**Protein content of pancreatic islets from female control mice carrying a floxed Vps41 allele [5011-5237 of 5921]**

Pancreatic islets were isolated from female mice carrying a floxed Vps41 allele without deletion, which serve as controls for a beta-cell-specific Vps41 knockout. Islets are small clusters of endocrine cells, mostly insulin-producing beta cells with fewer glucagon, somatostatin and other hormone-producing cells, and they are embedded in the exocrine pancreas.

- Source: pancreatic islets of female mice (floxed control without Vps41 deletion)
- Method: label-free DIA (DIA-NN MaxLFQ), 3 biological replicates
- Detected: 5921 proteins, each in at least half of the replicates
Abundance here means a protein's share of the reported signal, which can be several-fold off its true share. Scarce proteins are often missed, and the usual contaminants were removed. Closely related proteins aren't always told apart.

| rank | gene name | protein id | protein | share (ppm) | found in |
| --- | --- | --- | --- | --- | --- |
| 5011 | Tmem209 | Q8BRG8 | Transmembrane protein 209 | 6 | 3/3 |
| 5012 | Q5EBG8 | Q5EBG8 | Uncharacterized protein C1orf50 homolog | 6 | 3/3 |
| 5013 | Lifr | P42703 | Leukemia inhibitory factor receptor | 6 | 3/3 |
| 5014 | Inpp5j | P59644 | Phosphatidylinositol 4,5-bisphosphate 5-phosphatase A | 6 | 3/3 |
| 5015 | Rrm1 | P07742 | Ribonucleoside-diphosphate reductase large subunit | 6 | 2/3 |
| 5016 | Fibp | Q9JI19 | Acidic fibroblast growth factor intracellular-binding protein | 6 | 3/3 |
| 5017 | Nptx2 | O70340 | Neuronal pentraxin-2 | 6 | 2/3 |
| 5018 | Utp15 | Q8C7V3 | U3 small nucleolar RNA-associated protein 15 homolog | 5.9 | 3/3 |
| 5019 | Lyrm7 | Q9DA03 | Complex III assembly factor LYRM7 | 5.9 | 3/3 |
| 5020 | Pdcd11 | Q6NS46 | Protein RRP5 homolog | 5.9 | 3/3 |
| 5021 | Rabepk | Q8VCH5 | Rab9 effector protein with kelch motifs | 5.9 | 3/3 |
| 5022 | Celf4 | Q7TSY6 | CUGBP Elav-like family member 4 | 5.9 | 3/3 |
| 5023 | Sptbn4 | E9PX29 | Spectrin beta chain | 5.9 | 3/3 |
| 5024 | Cttnbp2 | B9EJA2 | Cortactin-binding protein 2 | 5.9 | 3/3 |
| 5025 | Pkd2 | O35245 | Polycystin-2 | 5.9 | 3/3 |
| 5026 | Zfand1 | Q8BFR6 | AN1-type zinc finger protein 1 | 5.9 | 3/3 |
| 5027 | Lgals9 | O08573 | Galectin-9 | 5.9 | 3/3 |
| 5028 | Sbf1 | Q6ZPE2 | Myotubularin-related protein 5 | 5.9 | 3/3 |
| 5029 | Trim2 | Q9ESN6 | Tripartite motif-containing protein 2 | 5.9 | 2/3 |
| 5030 | Rps6ka5 | Q8C050 | Ribosomal protein S6 kinase alpha-5 | 5.9 | 3/3 |
| 5031 | Rnaseh1 | O70338 | Ribonuclease H1 | 5.9 | 3/3 |
| 5032 | Nbeal2 | Q6ZQA0 | Neurobeachin-like protein 2 | 5.9 | 3/3 |
| 5033 | Ubxn10 | Q8BG34 | UBX domain-containing protein 10 | 5.9 | 3/3 |
| 5034 | Fam83h | Q148V8 | Protein FAM83H | 5.9 | 3/3 |
| 5035 | Rhob | P62746 | Rho-related GTP-binding protein RhoB | 5.9 | 3/3 |
| 5036 | Cryab | P23927 | Alpha-crystallin B chain | 5.9 | 3/3 |
| 5037 | Hpf1 | Q8CFE2 | Histone PARylation factor 1 | 5.9 | 3/3 |
| 5038 | Cnnm3 | Q32NY4 | Metal transporter CNNM3 | 5.9 | 3/3 |
| 5039 | Zswim8 | Q3UHH1 | Zinc finger SWIM domain-containing protein 8 | 5.9 | 3/3 |
| 5040 | Rraga | Q80X95 | Ras-related GTP-binding protein A | 5.9 | 3/3 |
| 5041 | Mroh1 | E0CZ22 | Maestro heat-like repeat-containing protein family member 1 | 5.9 | 3/3 |
| 5042 | Tmem222 | Q8BVA2 | Transmembrane protein 222 | 5.8 | 3/3 |
| 5043 | Cd151 | O35566 | CD151 antigen | 5.8 | 3/3 |
| 5044 | Parg | O88622 | Poly(ADP-ribose) glycohydrolase | 5.8 | 3/3 |
| 5045 | Esam | Q925F2 | Endothelial cell-selective adhesion molecule | 5.8 | 3/3 |
| 5046 | Trrap | Q80YV3 | Transformation/transcription domain-associated protein | 5.8 | 3/3 |
| 5047 | Ciz1 | A2AN61 | CDKN1A-interacting zinc finger protein 1 | 5.8 | 3/3 |
| 5048 | Pxk | Q8BX57 | PX domain-containing protein kinase-like protein | 5.8 | 3/3 |
| 5049 | Ppp1r18 | Q8BQ30 | Phostensin | 5.8 | 2/3 |
| 5050 | Abca3 | Q8R420 | Phospholipid-transporting ATPase ABCA3 | 5.8 | 3/3 |
| 5051 | Dclk1 | Q9JLM8 | Serine/threonine-protein kinase DCLK1 | 5.8 | 3/3 |
| 5052 | Ddx31 | Q6NZQ2 | ATP-dependent DNA helicase DDX31 | 5.8 | 3/3 |
| 5053 | Mapda | Q80SY6 | N6-Methyl-AMP deaminase | 5.8 | 3/3 |
| 5054 | Fgb | Q8K0E8 | Fibrinogen beta chain | 5.8 | 2/3 |
| 5055 | Polr1d | P97304 | DNA-directed RNA polymerases I and III subunit RPAC2 | 5.8 | 3/3 |
| 5056 | Ythdc2 | B2RR83 | 3'-5' RNA helicase YTHDC2 | 5.8 | 3/3 |
| 5057 | Nubp2 | Q9R061 | Cytosolic Fe-S cluster assembly factor NUBP2 | 5.8 | 3/3 |
| 5058 | Nckipsd | Q9ESJ4 | NCK-interacting protein with SH3 domain | 5.7 | 3/3 |
| 5059 | Tmed6 | Q9CQG0 | Transmembrane emp24 domain-containing protein 6 | 5.7 | 2/3 |
| 5060 | Aaas | P58742 | Aladin | 5.7 | 3/3 |
| 5061 | Ddx56 | Q9D0R4 | Probable ATP-dependent RNA helicase DDX56 | 5.7 | 3/3 |
| 5062 | Zc3h11a | Q6NZF1 | Zinc finger CCCH domain-containing protein 11A | 5.7 | 3/3 |
| 5063 | Ptar1 | A0A494B9V8 | Protein prenyltransferase alpha subunit repeat-containing 1 | 5.7 | 3/3 |
| 5064 | Prkci | Q62074 | Protein kinase C iota type | 5.7 | 3/3 |
| 5065 | Champ1 | Q8K327 | Chromosome alignment-maintaining phosphoprotein 1 | 5.7 | 3/3 |
| 5066 | Tango2 | P54797 | Transport and Golgi organization 2 homolog | 5.7 | 3/3 |
| 5067 | Thsd4 | Q3UTY6 | Thrombospondin type-1 domain-containing protein 4 | 5.7 | 3/3 |
| 5068 | Tbl3 | Q8C4J7 | Transducin beta-like protein 3 | 5.7 | 3/3 |
| 5069 | Gtf2e2 | Q9D902 | General transcription factor IIE subunit 2 | 5.7 | 3/3 |
| 5070 | Ranbp9 | P69566 | Ran-binding protein 9 | 5.7 | 3/3 |
| 5071 | Lrrn1 | Q61809 | Leucine-rich repeat neuronal protein 1 | 5.7 | 3/3 |
| 5072 | Bcl2l2 | P70345 | Bcl-2-like protein 2 | 5.7 | 3/3 |
| 5073 | Ankrd46 | Q8BTZ5 | Ankyrin repeat domain-containing protein 46 | 5.7 | 3/3 |
| 5074 | Serpine2 | Q07235 | Glia-derived nexin | 5.7 | 3/3 |
| 5075 | Ranbp6 | Q8BIV3 | Ran-binding protein 6 | 5.7 | 3/3 |
| 5076 | Rad50 | P70388 | DNA repair protein RAD50 | 5.7 | 3/3 |
| 5077 | Kank3 | Q9Z1P7 | KN motif and ankyrin repeat domain-containing protein 3 | 5.7 | 3/3 |
| 5078 | Limch1 | Q3UH68 | LIM and calponin homology domains-containing protein 1 | 5.6 | 2/3 |
| 5079 | Bloc1s2 | Q9CWG9 | Biogenesis of lysosome-related organelles complex 1 subunit 2 | 5.6 | 3/3 |
| 5080 | Dpep1 | P31428 | Dipeptidase 1 | 5.6 | 2/3 |
| 5081 | Dph7 | Q9CYU6 | Diphthine methyltransferase | 5.6 | 3/3 |
| 5082 | Znf593 | Q9DB42 | Zinc finger protein 593 | 5.6 | 3/3 |
| 5083 | Slc12a2 | P55012 | Solute carrier family 12 member 2 | 5.6 | 3/3 |
| 5084 | Bysl | O54825 | Bystin | 5.6 | 3/3 |
| 5085 | Plpp6 | Q9D4F2 | Polyisoprenoid diphosphate/phosphate phosphohydrolase PLPP6 | 5.6 | 3/3 |
| 5086 | Tmem215 | A7E1Z1 | Transmembrane protein 215 | 5.6 | 3/3 |
| 5087 | Mks1 | Q5SW45 | Tectonic-like complex member MKS1 | 5.6 | 3/3 |
| 5088 | Mrps18a | Q99N85 | Large ribosomal subunit protein mL66 | 5.6 | 3/3 |
| 5089 | Urb1 | Q571H0 | Nucleolar pre-ribosomal-associated protein 1 | 5.6 | 3/3 |
| 5090 | Tcirg1 | Q9JHF5 | V-type proton ATPase subunit a | 5.6 | 3/3 |
| 5091 | Sorbs3 | Q9R1Z8 | Vinexin | 5.6 | 3/3 |
| 5092 | Vars2 | Q3U2A8 | Valine--tRNA ligase, mitochondrial | 5.6 | 3/3 |
| 5093 | Galnt10 | Q6P9S7 | Polypeptide N-acetylgalactosaminyltransferase 10 | 5.6 | 3/3 |
| 5094 | Vps13b | Q80TY5 | Intermembrane lipid transfer protein VPS13B | 5.6 | 3/3 |
| 5095 | Taf9b | Q6NZA9 | Transcription initiation factor TFIID subunit 9B | 5.6 | 3/3 |
| 5096 | Mzt1 | Q8BUR9 | Mitotic-spindle organizing protein 1 | 5.6 | 3/3 |
| 5097 | Zfp91 | Q62511 | E3 ubiquitin-protein ligase ZFP91 | 5.6 | 3/3 |
| 5098 | Nectin1 | Q9JKF6 | Nectin-1 | 5.5 | 3/3 |
| 5099 | Ubr2 | Q6WKZ8 | E3 ubiquitin-protein ligase UBR2 | 5.5 | 3/3 |
| 5100 | Eng | Q63961 | Endoglin | 5.5 | 2/3 |
| 5101 | Rasip1 | Q3U0S6 | Ras-interacting protein 1 | 5.5 | 3/3 |
| 5102 | Egfr | Q01279 | Epidermal growth factor receptor | 5.5 | 3/3 |
| 5103 | Fam210b | Q9D8B6 | Protein FAM210B, mitochondrial | 5.5 | 3/3 |
| 5104 | Sgcd | P82347 | Delta-sarcoglycan | 5.5 | 3/3 |
| 5105 | Thada | A8C756 | tRNA (32-2'-O)-methyltransferase regulator THADA | 5.5 | 3/3 |
| 5106 | Zdbf2 | Q5SS00 | DBF4-type zinc finger-containing protein 2 homolog | 5.5 | 3/3 |
| 5107 | Tor4a | Q8BH02 | Torsin-4A | 5.5 | 2/3 |
| 5108 | Git2 | Q9JLQ2 | ARF GTPase-activating protein GIT2 | 5.5 | 3/3 |
| 5109 | Tox3/Tox4 | Q80W03 | TOX high mobility group box family member 3 | 5.4 | 3/3 |
| 5110 | Xxylt1 | Q3U4G3 | Xyloside xylosyltransferase 1 | 5.4 | 3/3 |
| 5111 | Znf830 | Q8R1N0 | Zinc finger protein 830 | 5.4 | 3/3 |
| 5112 | Rabac1 | Q9Z0S9 | Prenylated Rab acceptor protein 1 | 5.4 | 3/3 |
| 5113 | Actr5 | Q80US4 | Actin-related protein 5 | 5.4 | 2/3 |
| 5114 | Fermt3 | Q8K1B8 | Fermitin family homolog 3 | 5.4 | 3/3 |
| 5115 | Fcgrt | Q61559 | IgG receptor FcRn large subunit p51 | 5.4 | 3/3 |
| 5116 | Cd82 | P40237 | CD82 antigen | 5.4 | 3/3 |
| 5117 | Smim11 | Q99J19 | Small integral membrane protein 11 | 5.4 | 3/3 |
| 5118 | Elmo3 | Q8BYZ7 | Engulfment and cell motility protein 3 | 5.4 | 3/3 |
| 5119 | Surf6 | P70279 | Surfeit locus protein 6 | 5.4 | 3/3 |
| 5120 | Fam83g | Q5SWY7 | Protein FAM83G | 5.4 | 3/3 |
| 5121 | Stk11 | Q9WTK7 | Serine/threonine-protein kinase STK11 | 5.4 | 3/3 |
| 5122 | Eml3 | Q8VC03 | Echinoderm microtubule-associated protein-like 3 | 5.4 | 3/3 |
| 5123 | Zfx | P17012 | Zinc finger X-chromosomal protein | 5.4 | 3/3 |
| 5124 | Cbll1 | Q9JIY2 | E3 ubiquitin-protein ligase Hakai | 5.4 | 3/3 |
| 5125 | Q9D937 | Q9D937 | Uncharacterized protein C11orf98 homolog | 5.4 | 3/3 |
| 5126 | Inpp5a | Q7TNC9 | Inositol polyphosphate-5-phosphatase A | 5.3 | 3/3 |
| 5127 | Wdr89 | Q9D0R9 | WD repeat-containing protein 89 | 5.3 | 3/3 |
| 5128 | Ltbp3 | Q61810 | Latent-transforming growth factor beta-binding protein 3 | 5.3 | 3/3 |
| 5129 | Maz | P56671 | Myc-associated zinc finger protein | 5.3 | 3/3 |
| 5130 | Trmt1l | A2RSY6 | tRNA (guanine(27)-N(2))-dimethyltransferase | 5.3 | 3/3 |
| 5131 | Ripor1 | Q68FE6 | Rho family-interacting cell polarization regulator 1 | 5.3 | 3/3 |
| 5132 | Fryl | F8VQ05 | FRY-like transcription coactivator | 5.3 | 3/3 |
| 5133 | Dnmt1 | P13864 | DNA (cytosine-5)-methyltransferase 1 | 5.3 | 3/3 |
| 5134 | Gstt3 | Q99L20 | Glutathione S-transferase theta-3 | 5.3 | 2/3 |
| 5135 | Gipc1 | Q9Z0G0 | PDZ domain-containing protein GIPC1 | 5.3 | 3/3 |
| 5136 | Ifitm3 | Q9CQW9 | Interferon-induced transmembrane protein 3 | 5.3 | 3/3 |
| 5137 | Camk2g | Q923T9 | Calcium/calmodulin-dependent protein kinase type II subunit gamma | 5.3 | 2/3 |
| 5138 | Map3k5 | O35099 | Mitogen-activated protein kinase kinase kinase 5 | 5.3 | 3/3 |
| 5139 | Dnajb14 | Q149L6 | DnaJ homolog subfamily B member 14 | 5.3 | 3/3 |
| 5140 | Pex5l | Q8C437 | PEX5-related protein | 5.3 | 3/3 |
| 5141 | Cds1 | P98191 | Phosphatidate cytidylyltransferase 1 | 5.3 | 3/3 |
| 5142 | Bgn | P28653 | Biglycan | 5.3 | 2/3 |
| 5143 | Pex26 | Q8BGI5 | Peroxisome assembly protein 26 | 5.2 | 3/3 |
| 5144 | Arl15 | Q8BGR6 | ADP-ribosylation factor-like protein 15 | 5.2 | 3/3 |
| 5145 | Aif1 | O70200 | Allograft inflammatory factor 1 | 5.2 | 2/3 |
| 5146 | Dtnb | O70585 | Dystrobrevin beta | 5.2 | 3/3 |
| 5147 | Rab25 | Q9WTL2 | Ras-related protein Rab-25 | 5.2 | 3/3 |
| 5148 | Rbks | Q8R1Q9 | Ribokinase | 5.2 | 3/3 |
| 5149 | Rpf2 | Q9JJ80 | Ribosome production factor 2 homolog | 5.2 | 3/3 |
| 5150 | Gga3 | Q8BMI3 | ADP-ribosylation factor-binding protein GGA3 | 5.2 | 3/3 |
| 5151 | Exosc3 | Q7TQK4 | Exosome complex component RRP40 | 5.2 | 3/3 |
| 5152 | Pdp1 | Q3UV70 | [Pyruvate dehydrogenase [acetyl-transferring]]-phosphatase 1, mitochondrial | 5.2 | 3/3 |
| 5153 | Sptlc2 | P97363 | Serine palmitoyltransferase 2 | 5.2 | 3/3 |
| 5154 | Usp30 | Q3UN04 | Ubiquitin carboxyl-terminal hydrolase 30 | 5.2 | 3/3 |
| 5155 | Vps13d | B1ART1 | Vacuolar protein sorting 13D | 5.1 | 3/3 |
| 5156 | Tox4 | Q8BU11 | TOX high mobility group box family member 4 | 5.1 | 3/3 |
| 5157 | Baiap3 | Q80TT2 | BAI1-associated protein 3 | 5.1 | 3/3 |
| 5158 | Agps | Q8C0I1 | Alkyldihydroxyacetonephosphate synthase, peroxisomal | 5.1 | 3/3 |
| 5159 | Tep1 | P97499 | Telomerase protein component 1 | 5.1 | 3/3 |
| 5160 | Jpt1 | P97825 | Jupiter microtubule associated homolog 1 | 5.1 | 3/3 |
| 5161 | Aars2 | Q14CH7 | Alanine--tRNA ligase, mitochondrial | 5.1 | 3/3 |
| 5162 | Mettl3 | Q8C3P7 | N(6)-adenosine-methyltransferase catalytic subunit METTL3 | 5.1 | 3/3 |
| 5163 | Ccdc97 | Q9DBT3 | Coiled-coil domain-containing protein 97 | 5.1 | 3/3 |
| 5164 | Cnn2 | Q08093 | Calponin-2 | 5.1 | 3/3 |
| 5165 | Phactr4 | Q501J7 | Phosphatase and actin regulator 4 | 5.1 | 3/3 |
| 5166 | Smarcal1 | Q8BJL0 | SWI/SNF-related matrix-associated actin-dependent regulator of chromatin subfamily A-like protein 1 | 5.1 | 3/3 |
| 5167 | B3galnt1 | Q920V1 | UDP-GalNAc:beta-1,3-N-acetylgalactosaminyltransferase 1 | 5.1 | 3/3 |
| 5168 | Bud23 | Q9CY21 | 18S rRNA (guanine-N(7))-methyltransferase | 5.1 | 3/3 |
| 5169 | Pars2 | Q8CFI5 | Probable proline--tRNA ligase, mitochondrial | 5 | 3/3 |
| 5170 | Selenon | D3Z2R5 | Selenoprotein N | 5 | 3/3 |
| 5171 | Snap91 | Q61548 | Clathrin coat assembly protein AP180 | 5 | 3/3 |
| 5172 | Zer1 | Q80ZJ6 | Protein zer-1 homolog | 5 | 3/3 |
| 5173 | Aldh1a1 | P24549 | Aldehyde dehydrogenase 1A1 | 5 | 2/3 |
| 5174 | Lonp2 | Q9DBN5 | Lon protease homolog 2, peroxisomal | 5 | 3/3 |
| 5175 | Pld1 | Q9Z280 | Phospholipase D1 | 5 | 3/3 |
| 5176 | Kif1b | Q60575 | Kinesin-like protein KIF1B | 5 | 3/3 |
| 5177 | Ing4 | Q8C0D7 | Inhibitor of growth protein 4 | 5 | 3/3 |
| 5178 | Fyttd1 | Q91Z49 | UAP56-interacting factor | 5 | 2/3 |
| 5179 | Adprm | Q99KS6 | Manganese-dependent ADP-ribose/CDP-alcohol diphosphatase | 5 | 3/3 |
| 5180 | Entpd7 | Q3TCT4 | Ectonucleoside triphosphate diphosphohydrolase 7 | 5 | 3/3 |
| 5181 | Tgfb1i1 | Q62219 | Transforming growth factor beta-1-induced transcript 1 protein | 5 | 3/3 |
| 5182 | Wnk3 | Q80XP9 | Serine/threonine-protein kinase WNK3 | 5 | 3/3 |
| 5183 | Eeig1 | Q78T81 | Early estrogen-induced gene 1 protein | 4.9 | 3/3 |
| 5184 | Ythdf2 | Q91YT7 | YTH domain-containing family protein 2 | 4.9 | 3/3 |
| 5185 | F13a1 | Q8BH61 | Coagulation factor XIII A chain | 4.9 | 2/3 |
| 5186 | Ltv1 | Q6NSQ7 | Protein LTV1 homolog | 4.9 | 3/3 |
| 5187 | Prrc2b | F8WHT3 | Protein PRRC2B | 4.9 | 3/3 |
| 5188 | Srxn1 | Q9D975 | Sulfiredoxin-1 | 4.9 | 3/3 |
| 5189 | Gnb4 | P29387 | Guanine nucleotide-binding protein subunit beta-4 | 4.9 | 3/3 |
| 5190 | Taok2 | Q6ZQ29 | Serine/threonine-protein kinase TAO2 | 4.9 | 3/3 |
| 5191 | Rnf121 | Q8R1Z9 | E3 ubiquitin ligase Rnf121 | 4.8 | 3/3 |
| 5192 | Ipo8 | Q7TMY7 | Importin-8 | 4.8 | 3/3 |
| 5193 | Dhx38 | Q80X98 | DEAH (Asp-Glu-Ala-His) box polypeptide 38 | 4.8 | 3/3 |
| 5194 | Dph2 | Q9CR25 | 2-(3-amino-3-carboxypropyl)histidine synthase subunit 2 | 4.8 | 3/3 |
| 5195 | Kdm3b | Q6ZPY7 | Lysine-specific demethylase 3B | 4.8 | 3/3 |
| 5196 | Chn1 | Q91V57 | N-chimaerin | 4.8 | 3/3 |
| 5197 | Tars2 | Q3UQ84 | Threonine--tRNA ligase, mitochondrial | 4.8 | 3/3 |
| 5198 | Tab1 | Q8CF89 | TGF-beta-activated kinase 1 and MAP3K7-binding protein 1 | 4.8 | 3/3 |
| 5199 | Reep3 | Q99KK1 | Receptor expression-enhancing protein 3 | 4.8 | 3/3 |
| 5200 | Ptcd2 | Q8R3K3 | Pentatricopeptide repeat-containing protein 2, mitochondrial | 4.8 | 3/3 |
| 5201 | Irf6 | P97431 | Interferon regulatory factor 6 | 4.8 | 3/3 |
| 5202 | Plekhg3 | Q4VAC9 | Pleckstrin homology domain-containing family G member 3 | 4.7 | 3/3 |
| 5203 | Myct1 | Q8R411 | Myc target protein 1 | 4.7 | 3/3 |
| 5204 | Camlg | P49070 | Guided entry of tail-anchored proteins factor CAMLG | 4.7 | 3/3 |
| 5205 | Sigirr | Q9JLZ8 | Single Ig IL-1-related receptor | 4.7 | 3/3 |
| 5206 | B9d1 | Q9R1S0 | B9 domain-containing protein 1 | 4.7 | 3/3 |
| 5207 | Wdsub1 | Q9D0I6 | WD repeat, SAM and U-box domain-containing protein 1 | 4.7 | 3/3 |
| 5208 | Ccdc149 | F6V035 | Coiled-coil domain-containing 149 | 4.7 | 3/3 |
| 5209 | Stn1 | Q8K2X3 | CST complex subunit STN1 | 4.7 | 3/3 |
| 5210 | Glt28d2 | Q8BML3 | Glycosyltransferase 28 domain-containing 2 | 4.7 | 3/3 |
| 5211 | Mtcl1 | Q3UHU5 | Microtubule cross-linking factor 1 | 4.7 | 3/3 |
| 5212 | Chuk | Q60680 | Inhibitor of nuclear factor kappa-B kinase subunit alpha | 4.7 | 3/3 |
| 5213 | Ppil3 | Q9D6L8 | Peptidyl-prolyl cis-trans isomerase-like 3 | 4.7 | 3/3 |
| 5214 | Itsn2 | Q9Z0R6 | Intersectin-2 | 4.7 | 3/3 |
| 5215 | Cav2 | Q9WVC3 | Caveolin-2 | 4.7 | 3/3 |
| 5216 | Mapkapk2 | P49138 | MAP kinase-activated protein kinase 2 | 4.7 | 3/3 |
| 5217 | Stk38 | Q91VJ4 | Serine/threonine-protein kinase 38 | 4.7 | 2/3 |
| 5218 | Padi2 | Q08642 | Protein-arginine deiminase type-2 | 4.7 | 2/3 |
| 5219 | Fkrp | Q8CG64 | Ribitol 5-phosphate transferase FKRP | 4.7 | 3/3 |
| 5220 | Mark3 | Q03141 | MAP/microtubule affinity-regulating kinase 3 | 4.7 | 3/3 |
| 5221 | Trim27 | Q62158 | Zinc finger protein RFP | 4.6 | 3/3 |
| 5222 | Comp | Q9R0G6 | Cartilage oligomeric matrix protein | 4.6 | 2/3 |
| 5223 | Spint2 | Q9WU03 | Kunitz-type protease inhibitor 2 | 4.6 | 3/3 |
| 5224 | Tmem181a | A0A338P7C9 | Transmembrane protein 181A | 4.6 | 3/3 |
| 5225 | Atrn | Q9WU60 | Attractin | 4.6 | 3/3 |
| 5226 | Clic6 | Q8BHB9 | Chloride intracellular channel protein 6 | 4.6 | 2/3 |
| 5227 | Naprt | Q8CC86 | Nicotinate phosphoribosyltransferase | 4.6 | 3/3 |
| 5228 | Pyroxd2 | Q3U4I7 | Pyridine nucleotide-disulfide oxidoreductase domain-containing protein 2 | 4.6 | 3/3 |
| 5229 | Taf7 | Q9R1C0 | Transcription initiation factor TFIID subunit 7 | 4.6 | 3/3 |
| 5230 | Flcn | Q8QZS3 | Folliculin | 4.6 | 3/3 |
| 5231 | Pdpr | Q7TSQ8 | Pyruvate dehydrogenase phosphatase regulatory subunit, mitochondrial | 4.6 | 3/3 |
| 5232 | Arhgap44 | Q5SSM3 | Rho GTPase-activating protein 44 | 4.6 | 3/3 |
| 5233 | Tusc3 | Q8BTV1 | Dolichyl-diphosphooligosaccharide--protein glycosyltransferase subunit TUSC3 | 4.6 | 3/3 |
| 5234 | Pbx1 | P41778 | Pre-B-cell leukemia transcription factor 1 | 4.6 | 3/3 |
| 5235 | Rsrc1 | Q9DBU6 | Serine/Arginine-related protein 53 | 4.6 | 3/3 |
| 5236 | Atpaf2 | Q91YY4 | ATP synthase mitochondrial F1 complex assembly factor 2 | 4.6 | 3/3 |
| 5237 | Coil | Q5SU73 | Coilin | 4.6 | 3/3 |